Bacillus subtilis rqcH, Rqc2 homolog RqcH

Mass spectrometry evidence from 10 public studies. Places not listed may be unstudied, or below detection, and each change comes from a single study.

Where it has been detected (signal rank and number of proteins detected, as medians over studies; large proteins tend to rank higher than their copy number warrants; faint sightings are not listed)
  spores: rank 690 of 1500 (2 studies, 560 to 820)
  pellicle biofilm: rank 880 of 2500 (1 study)
  cultured cells: rank 810 of 1700 (6 studies, 400 to 1000)
  spores and germinating cells: rank 1000 of 1500 (1 study)

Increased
  ymcA deletion vs wild type, late exponential phase [Bacillus subtilis 168 cells grown in LB]: 1.5x (n=4)
  ymcA deletion vs (p)ppGpp0 parent, late exponential phase [Bacillus subtilis 168 cells grown in LB]: 1.5x (n=4)